# BT_4689, Pullulanase in Bacteroides thetaiotaomicron

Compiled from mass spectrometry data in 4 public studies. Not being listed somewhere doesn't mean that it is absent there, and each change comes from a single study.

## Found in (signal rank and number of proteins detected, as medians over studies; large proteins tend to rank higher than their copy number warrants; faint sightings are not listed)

* cultured cells (Bacteroides thetaiotaomicron with Agathobacter rectalis) [no. 660 of 2000 (1 study)]
* cultured cells [no. 940 of 1900 (3 studies, 780 to 1100)]

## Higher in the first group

* BT1221 (G6PDH) deletion vs wild type — whole cells of Bacteroides thetaiotaomicron VPI-5482 — 20-fold (n=6)
* rokA (glucokinase) deletion vs wild type — whole cells of Bacteroides thetaiotaomicron VPI-5482 — 18-fold (n=5)
* rokA deletion in ppGpp0 background vs ppGpp0 alone — whole cells of Bacteroides thetaiotaomicron VPI-5482 — 4.5-fold (n=6)

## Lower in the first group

* ppGpp0 in rokA deletion vs rokA deletion alone — whole cells of Bacteroides thetaiotaomicron VPI-5482 — 6.9-fold (n=5)